# Arg-Phe

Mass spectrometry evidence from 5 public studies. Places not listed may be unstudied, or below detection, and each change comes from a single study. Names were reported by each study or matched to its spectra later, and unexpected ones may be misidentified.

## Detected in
cultured cells (Eggerthella lenta) | 1 study
cultured cells (Fusobacterium nucleatum) | 1 study
jejunum lumen (Homo sapiens) | 1 study
cecal contents (Mus musculus with Eggerthella lenta) | 1 study
large intestine contents (Mus musculus) | 1 study
large intestine contents (Mus musculus with Eggerthella lenta) | 1 study
small intestine contents (Mus musculus) | 1 study
small intestine contents (Mus musculus with Eggerthella lenta) | 1 study
small intestine lumen (microbial community with Homo sapiens) | 1 study
stool (microbial community with Homo sapiens) | 1 study

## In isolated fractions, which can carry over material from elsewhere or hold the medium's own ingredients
cultured cells, culture medium (Eggerthella lenta) | 1 study

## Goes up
feces of infants and young children | age 24 months vs birth | 3.2x (n=40)

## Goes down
culture supernatant of Eggerthella lenta in defined EDM1 medium | DSM 2243 culture vs uninoculated medium, both with 10 mM acetate at 50 h | 45x (n=3)
culture supernatant of Eggerthella lenta in defined EDM1 medium | 10 mM acetate vs 0 mM acetate in DSM 2243 cultures at 50 h | 59x (n=3)
anaerobic liquid cultures of Eggerthella lenta (cells and medium) | 48 h vs 6 h of growth in Mega-R medium | 1.5x (n=3)
anaerobic liquid cultures of Fusobacterium nucleatum (cells and medium) | 48 h vs 6 h of growth in Gifu medium | 1.5x (n=3)